# Danio rerio nit2 (Omega-amidase NIT2)

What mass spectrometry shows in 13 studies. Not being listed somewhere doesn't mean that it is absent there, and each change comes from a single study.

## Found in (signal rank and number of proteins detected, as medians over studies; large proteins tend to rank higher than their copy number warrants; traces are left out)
- ventricle; no. 470 of 5000 (1 study)
- atrium; no. 610 of 5300 (1 study)
- retina; no. 320 of 1300 (1 study)
- endothelial cells; no. 570 of 2000 (1 study)
- heart ventricle; no. 290 of 440 (1 study)
- brain; no. 400 of 800 (1 study)
- heart; no. 500 of 1200 (1 study)
- sperm; no. 1000 of 4700 (1 study)
- larva; no. 550 of 960 (1 study)
- liver; no. 1400 of 5200 (1 study)
- embryo; no. 1700 of 5700 (2 studies, 1200 to 2200)
- PAC2 cells; no. 2100 of 6400 (1 study)
- larval trunk; no. 2700 of 5700 (1 study)